Title: Cupriavidus necator H16_A2739 – Dienelactone hydrolase family protein [Q0K853]

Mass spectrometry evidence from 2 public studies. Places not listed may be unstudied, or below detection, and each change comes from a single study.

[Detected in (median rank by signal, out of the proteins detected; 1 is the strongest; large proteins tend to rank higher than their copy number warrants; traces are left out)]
cultured cells [no. 690 of 4100 (1 study)]

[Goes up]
Cupriavidus necator H16 strain 2071 autotrophic cultures | 5% CO2 vs 0.05% CO2 | 2.7× (n=3)

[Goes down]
Cupriavidus necator H16 cells from substrate-limited chemostats | dilution rate 0.25 per h vs 0.05 per h, both fructose-limited | 2.4× (n=4)